Mus musculus Mmrn1 Multimerin-1

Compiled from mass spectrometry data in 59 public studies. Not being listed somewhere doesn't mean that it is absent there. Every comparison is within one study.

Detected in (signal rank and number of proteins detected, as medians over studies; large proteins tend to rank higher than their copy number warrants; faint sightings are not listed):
• lineage-negative bone marrow cells  #520 of 4000 (1 study)
• blood serum  #340 of 840 (3 studies, 180 to 670)
• blood plasma  #560 of 840 (5 studies, 280 to 1500)
• bone marrow  #1600 of 6200 (3 studies, 1300 to 3200)
• spleen  #1800 of 7500 (9 studies, middle half 1500 to 2100)
• bone marrow inflammatory monocytes  #2100 of 6700 (1 study)
• blood basophils  #1600 of 3700 (1 study)
• right atrium  #2200 of 5500 (1 study)
• femur  #2800 of 6200 (1 study)
• heart left ventricle  #2800 of 5100 (1 study)
• forearm bone  #3200 of 6400 (1 study)
• CD4+ T cells  #3500 of 7100 (3 studies, 560 to 4400)
• aorta  #3000 of 4800 (1 study)
• left atrium  #3200 of 5500 (1 study)
• left ventricle  #3100 of 4900 (1 study)
• lung  #3300 of 5700 (9 studies, middle half 1900 to 3900)
• diaphragm  #3500 of 6100 (1 study)
• right ventricle  #3300 of 5100 (1 study)
• kidney glomerulus  #4500 of 8800 (1 study)
• thoracic aorta  #4400 of 7900 (1 study)
• liver  #4400 of 7200 (6 studies, 3800 to 5600)
• NIH-3T3 cells  #3900 of 5700 (1 study)
• pelvis  #4100 of 6100 (1 study)
• colon  #5200 of 9400 (2 studies, 3400 to 6900)
• blood myeloid cells  #4100 of 6000 (1 study)
• embryo head  #5000 of 7400 (1 study)

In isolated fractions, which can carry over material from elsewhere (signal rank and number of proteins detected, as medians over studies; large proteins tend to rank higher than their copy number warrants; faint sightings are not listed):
• blood serum, depleted of abundant proteins  #45 of 1700 (2 studies, 44 to 46)
• blood plasma, extracellular vesicles  #140 of 1100 (2 studies, 140 to 150)
• blood plasma, extracellular vesicles (Mus musculus with Homo sapiens with Plasmodium vivax)  #74 of 250 (1 study)
• blood serum, glycoprotein enrichment  #160 of 600 (1 study)
• spleen, integral membranes  #380 of 2200 (1 study)
• lung, nuclear extract  #1200 of 7400 (1 study)

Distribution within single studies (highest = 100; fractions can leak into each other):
• bone marrow 100, spleen 86, lung 39, liver 17, down to large intestine 10

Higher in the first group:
• B cells purified from lymph nodes of adult C57BL/6 mice | anti-CD40 (40 h) vs naive | 1.8× (n=3)
• liver of C57BL/6J mice | 4 weeks vs 1 week of age | 4.6× (n=10)
• spleen of C57BL/6J mice | 4 weeks vs 1 week of age | 1.7× (n=10)

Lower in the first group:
• FACS-sorted blood progenitor cells from mice | GATA-2 -77 enhancer mutant vs wild type | 1.7× (n=3)
• TCA/acetone-precipitated serum of adult male DBA/2 mice | malaria-associated ARDS at 7 days post-infection vs uninfected control | 6.5× (n=4)
• TCA/acetone-precipitated serum of adult male DBA/2 mice | malaria-associated ARDS at 9 days post-infection vs uninfected control | 4.1× (n=4)
• brain of C57BL/6J mice | 4 weeks vs 1 week of age | 2.9× (n=9)
• kidney of C57BL/6J mice | 4 weeks vs 1 week of age | 1.6× (n=10)
• livers of adult female mice after 24 h fasting | hepatocyte Tsc1 knockout with RagA GTP vs wild type | 1.7× (n=4)
• primary hepatocytes isolated from liver of adult male C57BL/6NTac mice and 2D-cultured vs liver of adult male C57BL/6NTac mice | 24 h 2D culture of primary hepatocytes vs whole liver | quantified only in Liver (n=8)

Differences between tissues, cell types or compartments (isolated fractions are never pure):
• Mus musculus nuclear extract | lung vs liver, ZT7 | 26× higher (n=3)
• Mus musculus nuclear extract | lung vs liver, ZT10 | 66× higher (n=3)
• mouse neural stem cells | nucleus vs cytosol | 1.9× lower (n=4)